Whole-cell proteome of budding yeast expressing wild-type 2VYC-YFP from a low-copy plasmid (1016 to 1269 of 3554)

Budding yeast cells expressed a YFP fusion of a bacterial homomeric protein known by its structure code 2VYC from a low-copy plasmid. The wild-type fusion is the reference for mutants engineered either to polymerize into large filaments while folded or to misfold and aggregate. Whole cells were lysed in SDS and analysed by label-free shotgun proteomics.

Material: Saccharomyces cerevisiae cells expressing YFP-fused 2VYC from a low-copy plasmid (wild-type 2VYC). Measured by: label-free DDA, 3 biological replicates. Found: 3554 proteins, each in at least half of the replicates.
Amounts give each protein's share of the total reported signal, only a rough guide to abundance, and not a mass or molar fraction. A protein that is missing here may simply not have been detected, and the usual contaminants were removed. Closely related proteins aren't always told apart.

gene	protein_id	name	amount (%)
YJL068C	P40363	S-formylglutathione hydrolase	0.015
GIM5	Q04493	Prefoldin subunit 5	0.015
CLC1	P17891	Clathrin light chain	0.015
MET5	P47169	Sulfite reductase [NADPH] subunit beta	0.015
DUG2	P38149	Probable di- and tripeptidase DUG2	0.015
RPA34	P47006	DNA-directed RNA polymerase I subunit RPA34	0.015
NOP12	Q08208	Nucleolar protein 12	0.015
YGL242C	P53066	Ankyrin repeat-containing protein YGL242C	0.015
MCM7	P38132	DNA replication licensing factor MCM7	0.015
BRX1	Q08235	Ribosome biogenesis protein BRX1	0.015
ERB1	Q04660	Ribosome biogenesis protein ERB1	0.015
SDO1	Q07953	Ribosome maturation protein SDO1	0.015
RHO1	P06780	GTP-binding protein RHO1	0.015
WWM1	P43582	WW domain-containing protein WWM1	0.015
ENP2	P48234	Ribosome biogenesis protein ENP2	0.015
RTS1	P38903	Serine/threonine-protein phosphatase 2A 56 kDa regulatory subunit delta isoform	0.014
YKR070W	P36151	Mitochondrial hydrolase YKR070W	0.014
CNA1	P23287	Serine/threonine-protein phosphatase 2B catalytic subunit A1	0.014
GOS1	P38736	Golgi SNAP receptor complex member 1	0.014
RPD3	P32561	Histone deacetylase RPD3	0.014
MDH2	P22133	Malate dehydrogenase, cytoplasmic	0.014
IFA38	P38286	Very-long-chain 3-oxoacyl-CoA reductase	0.014
TMA64	Q04600	Translation machinery-associated protein 64	0.014
RIX1	P38883	Pre-rRNA-processing protein RIX1	0.014
SEC66	P33754	Translocation protein SEC66	0.014
MDJ1	P35191	DnaJ homolog 1, mitochondrial	0.014
ROK1	P45818	ATP-dependent RNA helicase ROK1	0.014
DID2	P69771	Vacuolar protein-sorting-associated protein 46	0.014
FMP41	P53889	Oxaloacetate tautomerase FMP41, mitochondrial	0.014
SKI2	P35207	Antiviral helicase SKI2	0.014
SAP190	P36123	SIT4-associating protein SAP190	0.014
ECM16	Q04217	Probable ATP-dependent RNA helicase DHR1	0.014
RPS10A	Q08745	Small ribosomal subunit protein eS10A	0.014
SPE2	P21182	S-adenosylmethionine decarboxylase proenzyme	0.014
NBA1	Q08229	Protein NBA1	0.014
UTP9	P38882	U3 small nucleolar RNA-associated protein 9	0.014
MSH6	Q03834	DNA mismatch repair protein MSH6	0.014
PTC3	P34221	Protein phosphatase 2C homolog 3	0.014
KAP122	P32767	Importin beta-like protein KAP122	0.014
UTP15	Q04305	U3 small nucleolar RNA-associated protein 15	0.014
REP2	P03872	Partitioning protein REP2	0.014
NSA1	P53136	Ribosome biogenesis protein NSA1	0.014
CPA1	P07258	Carbamoyl phosphate synthase arginine-specific small chain	0.014
RIO2	P40160	Serine/threonine-protein kinase RIO2	0.014
BAT2	P47176	Branched-chain-amino-acid aminotransferase, cytosolic	0.014
PAT1	P25644	Deadenylation-dependent mRNA-decapping factor PAT1	0.014
RPA43	P46669	DNA-directed RNA polymerase I subunit RPA43	0.014
NUP145	P49687	Nucleoporin NUP145	0.014
UFD1	P53044	Ubiquitin fusion degradation protein 1	0.014
SDH1	Q00711	Succinate dehydrogenase [ubiquinone] flavoprotein subunit, mitochondrial	0.014
TMA20	P89886	Translation machinery-associated protein 20	0.014
ISN1	Q99312	IMP-specific 5'-nucleotidase 1	0.014
NTF2	P33331	Nuclear transport factor 2	0.014
RPB8	P20436	DNA-directed RNA polymerases I, II, and III subunit RPABC3	0.014
EDC3	P39998	Enhancer of mRNA-decapping protein 3	0.014
SCJ1	P25303	DnaJ-related protein SCJ1	0.014
RSC6	P25632	Chromatin structure-remodeling complex protein RSC6	0.014
UBC4	P15731	Ubiquitin-conjugating enzyme E2 4	0.014
BNA5	Q05979	Kynureninase	0.014
BNI5	P53890	Bud neck protein 5	0.014
FCY1	Q12178	Cytosine deaminase	0.014
CDC42	P19073	Cell division control protein 42	0.014
PRE4	P30657	Proteasome subunit beta type-7	0.014
LSM6	Q06406	LSM complex subunit LSM6	0.014
GUT2	P32191	Glycerol-3-phosphate dehydrogenase, mitochondrial	0.014
PRS4	P38063	Ribose-phosphate pyrophosphokinase 4	0.014
KEX1	P09620	Pheromone-processing carboxypeptidase KEX1	0.014
ZRT1	P32804	Zinc-regulated transporter 1	0.013
PAF1	P38351	RNA polymerase II-associated protein 1	0.013
XPT1	P47165	Xanthine phosphoribosyltransferase 1	0.013
LSB1	P53281	LAS seventeen-binding protein 1	0.013
QNS1	P38795	Glutamine-dependent NAD(+) synthetase	0.013
RRP46	P53256	Exosome complex component RRP46	0.013
TSR4	P25040	20S rRNA accumulation protein 4	0.013
KRI1	P42846	Protein KRI1	0.013
GIS2	P53849	Zinc finger protein GIS2	0.013
YPP1	P46951	Cargo-transport protein YPP1	0.013
SAS10	Q12136	Something about silencing protein 10	0.013
DRS1	P32892	ATP-dependent RNA helicase DRS1	0.013
HSP31	Q04432	Glutathione-independent glyoxalase HSP31	0.013
CMD1	P06787	Calmodulin	0.013
DBP8	P38719	ATP-dependent RNA helicase DBP8	0.013
LOC1	P43586	60S ribosomal subunit assembly/export protein LOC1	0.013
GPA1	P08539	Guanine nucleotide-binding protein alpha-1 subunit	0.013
CHD1	P32657	Chromo domain-containing protein 1	0.013
ASP1	P38986	L-asparaginase 1	0.013
MRPL3	P36516	Large ribosomal subunit protein mL44	0.013
GRE2	Q12068	NADPH-dependent methylglyoxal reductase GRE2	0.013
PNO1	Q99216	Pre-rRNA-processing protein PNO1	0.013
CMP2	P14747	Serine/threonine-protein phosphatase 2B catalytic subunit A2	0.013
MNN9	P39107	Mannan polymerase complexes subunit MNN9	0.013
BMS1	Q08965	Ribosome biogenesis protein BMS1	0.013
NUP82	P40368	Nucleoporin NUP82	0.013
MGM101	P32787	Mitochondrial genome maintenance protein MGM101	0.013
PYK2	P52489	Pyruvate kinase 2	0.013
ESF1	Q06344	Pre-rRNA-processing protein ESF1	0.013
RPL21A	Q02753	Large ribosomal subunit protein eL21A	0.013
MCM2	P29469	DNA replication licensing factor MCM2	0.013
CBF1	P17106	Centromere-binding protein 1	0.013
RRP15	Q06511	Ribosomal RNA-processing protein 15	0.013
BCP1	Q06338	Protein BCP1	0.013
CPR7	P47103	Peptidyl-prolyl cis-trans isomerase CYP7	0.013
VID27	P40157	Vacuolar import and degradation protein 27	0.013
GET1	P53192	Golgi to ER traffic protein 1	0.013
LCP5	P40079	U3 small nucleolar ribonucleoprotein protein LCP5	0.013
GRH1	Q04410	GRASP65 homolog protein 1	0.013
CDC21	P06785	Thymidylate synthase	0.013
MPD2	Q99316	Protein disulfide isomerase MPD2	0.013
RRP43	P25359	Exosome complex component RRP43	0.013
FOL2	P51601	GTP cyclohydrolase 1	0.013
POL2	P21951	DNA polymerase epsilon catalytic subunit A	0.013
CDC73	Q06697	Cell division control protein 73	0.013
SOF1	P33750	Protein SOF1	0.013
ISD11	Q6Q560	Protein ISD11	0.013
DSL1	P53847	Protein transport protein DSL1	0.013
RIP1	P08067	Cytochrome b-c1 complex subunit Rieske, mitochondrial	0.013
RPL33B	P41056	Large ribosomal subunit protein eL33B	0.013
YPK1	P12688	Serine/threonine-protein kinase YPK1	0.013
HBS1	P32769	Elongation factor 1 alpha-like protein	0.013
MGM1	P32266	Dynamin-like GTPase MGM1, mitochondrial	0.013
HEM3	P28789	Porphobilinogen deaminase	0.013
DLD2	P46681	D-2-hydroxyglutarate--pyruvate transhydrogenase DLD2	0.013
PUB1	P32588	Nuclear and cytoplasmic polyadenylated RNA-binding protein PUB1	0.013
YMR074C	Q04773	Uncharacterized protein YMR074C	0.013
IMH1	Q06704	Golgin IMH1	0.013
TIF4632	P39936	Eukaryotic initiation factor 4F subunit p130	0.013
RPL24A	P04449	Large ribosomal subunit protein eL24A	0.013
SVL3	Q03088	Styryl dye vacuolar localization protein 3	0.013
PBP4	Q07362	Protein PBP4	0.013
YJU3	P28321	Monoglyceride lipase	0.013
NPA3	P47122	GPN-loop GTPase 1	0.013
CMK1	P27466	Calcium/calmodulin-dependent protein kinase I	0.013
GLC8	P41818	Protein GLC8	0.013
YFR006W	P43590	Uncharacterized peptidase YFR006W	0.012
SRP102	P36057	Signal recognition particle receptor subunit beta	0.012
MYO1	P08964	Myosin-1	0.012
YGK1	P53144	5'-deoxynucleotidase YGK1	0.012
PAP1	P29468	Poly(A) polymerase	0.012
CET1	O13297	mRNA-capping enzyme subunit beta	0.012
CTR9	P89105	RNA polymerase-associated protein CTR9	0.012
SFB2	P53953	SED5-binding protein 2	0.012
CHO2	P05374	Phosphatidylethanolamine N-methyltransferase	0.012
RSA3	Q05942	Ribosome assembly protein 3	0.012
MXR1	P40029	Peptide methionine sulfoxide reductase	0.012
KRE5	P22023	Killer toxin-resistance protein 5	0.012
UBP3	Q01477	Ubiquitin carboxyl-terminal hydrolase 3	0.012
ERV41	Q04651	ER-derived vesicles protein ERV41	0.012
ATX1	P38636	Copper chaperone ATX1	0.012
SWH1	P35845	Oxysterol-binding protein homolog 1	0.012
YTA7	P40340	ATPase histone chaperone YTA7	0.012
YLR287C	Q05881	Uncharacterized protein YLR287C	0.012
ACH1	P32316	Acetyl-CoA hydrolase	0.012
MNN5	P46982	Alpha-1,2-mannosyltransferase MNN5	0.012
DUS3	Q06053	tRNA-dihydrouridine(47) synthase [NAD(P)(+)]	0.012
MON2	P48563	Protein MON2	0.012
KRE6	P32486	Beta-glucan synthesis-associated protein KRE6	0.012
RPA12	P32529	DNA-directed RNA polymerase I subunit RPA12	0.012
YHM2	Q04013	Citrate/oxoglutarate carrier protein	0.012
COX2	P00410	Cytochrome c oxidase subunit 2	0.012
POM152	P39685	Nucleoporin POM152	0.012
RFC4	P40339	Replication factor C subunit 4	0.012
TRA1	P38811	SAGA complex/NuA4 acetyltransferase complex subunit TRA1	0.012
FPR2	P32472	Peptidyl-prolyl cis-trans isomerase FPR2	0.012
UTP4	Q06679	U3 small nucleolar RNA-associated protein 4	0.012
NUP57	P48837	Nucleoporin NUP57	0.012
PSP2	P50109	Protein PSP2	0.012
UTP13	Q05946	U3 small nucleolar RNA-associated protein 13	0.012
EFM1	P38732	Protein-lysine N-methyltransferase EFM1	0.012
YMR090W	Q04304	UPF0659 protein YMR090W	0.012
UBA2	P52488	Ubiquitin-activating enzyme E1-like	0.012
NAS6	P50086	Probable 26S proteasome regulatory subunit p28	0.012
RMT2	Q03305	Protein arginine N-methyltransferase 2	0.012
MRD1	Q06106	Multiple RNA-binding domain-containing protein 1	0.012
SEC15	P22224	Exocyst complex component SEC15	0.012
ERO1	Q03103	Endoplasmic oxidoreductin-1	0.012
TCD2	P36101	tRNA threonylcarbamoyladenosine dehydratase 2	0.012
DJP1	P40564	DnaJ-like protein 1	0.012
UBP15	P50101	Ubiquitin carboxyl-terminal hydrolase 15	0.012
TIP20	P33891	Protein transport protein TIP20	0.012
NPL4	P33755	Nuclear protein localization protein 4	0.012
EMP47	P43555	Protein EMP47	0.012
RPL14A	P36105	Large ribosomal subunit protein eL14A	0.012
MNN11	P46985	Probable alpha-1,6-mannosyltransferase MNN11	0.012
GIN4	Q12263	Serine/threonine-protein kinase GIN4	0.012
TIM23	P32897	Mitochondrial import inner membrane translocase subunit TIM23	0.012
PDS5	Q04264	Sister chromatid cohesion protein PDS5	0.012
TOA2	P32774	Transcription initiation factor IIA subunit 2	0.012
GOR1	P53839	Glyoxylate reductase 1	0.012
HOC1	P47124	Putative glycosyltransferase HOC1	0.012
DOP1	Q03921	Protein DOP1	0.012
MEU1	Q07938	S-methyl-5'-thioadenosine phosphorylase	0.012
SER2	P42941	Phosphoserine phosphatase	0.012
MLC2	Q06580	Myosin light chain 2	0.012
NUP84	P52891	Nucleoporin NUP84	0.012
RPL7A	P05737	Large ribosomal subunit protein uL30A	0.012
EBP2	P36049	rRNA-processing protein EBP2	0.012
IPI3	P53877	Pre-rRNA-processing protein IPI3	0.012
NUP85	P46673	Nucleoporin NUP85	0.012
VMA7	P39111	V-type proton ATPase subunit F	0.012
MET18	P40469	DNA repair/transcription protein MET18/MMS19	0.012
ARP7	Q12406	Actin-related protein 7	0.012
YVH1	Q02256	Tyrosine-protein phosphatase YVH1	0.012
NSA2	P40078	Ribosome biogenesis protein NSA2	0.012
YML079W	Q03629	Uncharacterized protein YML079W	0.012
YCR090C	P25654	UPF0587 protein YCR090C	0.012
YPD1	Q07688	Phosphorelay intermediate protein YPD1	0.012
SEC9	P40357	Protein transport protein SEC9	0.012
AOS1	Q06624	DNA damage tolerance protein RHC31	0.012
MAK5	P38112	ATP-dependent RNA helicase MAK5	0.011
BCH1	Q05029	Protein BCH1	0.011
ARP9	Q05123	Actin-like protein ARP9	0.011
YTA12	P40341	Mitochondrial inner membrane m-AAA protease component YTA12	0.011
MSC1	Q03104	Meiotic sister chromatid recombination protein 1	0.011
RTT103	Q05543	Regulator of Ty1 transposition protein 103	0.011
SMY2	P32909	Protein SMY2	0.011
PDR5	P33302	Pleiotropic ABC efflux transporter of multiple drugs	0.011
URB2	P47108	Nucleolar pre-ribosomal-associated protein 2	0.011
RPB4	P20433	DNA-directed RNA polymerase II subunit RPB4	0.011
RET1	P22276	DNA-directed RNA polymerase III subunit RPC2	0.011
GPI17	Q04080	GPI transamidase component GPI17	0.011
THO2	P53552	THO complex subunit 2	0.011
TAN1	P53072	tRNA acetyltransferase TAN1	0.011
MEF1	P25039	Elongation factor G, mitochondrial	0.011
RPN13	O13563	26S proteasome regulatory subunit RPN13	0.011
AIM2	P39721	Protein AIM2	0.011
CCA1	P21269	CCA tRNA nucleotidyltransferase, mitochondrial	0.011
RPC82	P32349	DNA-directed RNA polymerase III subunit RPC3	0.011
DOT5	P40553	Peroxiredoxin DOT5	0.011
SER33	P40510	D-3-phosphoglycerate dehydrogenase 2	0.011
OSH6	Q02201	Oxysterol-binding protein homolog 6	0.011
NMD3	P38861	60S ribosomal export protein NMD3	0.011
LTV1	P34078	Protein LTV1	0.011
NIP7	Q08962	60S ribosome subunit biogenesis protein NIP7	0.011
ARP5	P53946	Actin-related protein 5	0.011
SEC65	P29478	Signal recognition particle subunit SEC65	0.011
TRM8	Q12009	tRNA (guanine-N(7)-)-methyltransferase	0.011
DOG2	P38773	2-deoxyglucose-6-phosphate phosphatase 2	0.011
PBR1	P53878	Uncharacterized oxidoreductase YNL181W	0.011
NOP14	Q99207	Nucleolar complex protein 14	0.011
SSQ1	Q05931	Iron-sulfur cluster biogenesis chaperone, mitochondrial	0.011
RGD1	P38339	RHO GTPase-activating protein RGD1	0.011
PNC1	P53184	Nicotinamidase	0.011
NOP16	P40007	Nucleolar protein 16	0.011
CKA1	P15790	Casein kinase II subunit alpha	0.011
SLK19	Q08581	Kinetochore protein SLK19	0.011
SIN3	P22579	Transcriptional regulatory protein SIN3	0.011
CIR2	Q08822	Probable electron transfer flavoprotein-ubiquinone oxidoreductase, mitochondrial	0.011
ARC18	Q05933	Actin-related protein 2/3 complex subunit 3	0.011
SEH1	P53011	Nucleoporin SEH1	0.011
CEG1	Q01159	mRNA-capping enzyme subunit alpha	0.011
SIL1	Q08199	Nucleotide exchange factor SIL1	0.011
YBR085C-A	O43137	Uncharacterized protein YBR085C-A	0.011
UFD4	P33202	Ubiquitin fusion degradation protein 4	0.011
STV1	P37296	V-type proton ATPase subunit a, Golgi isoform	0.011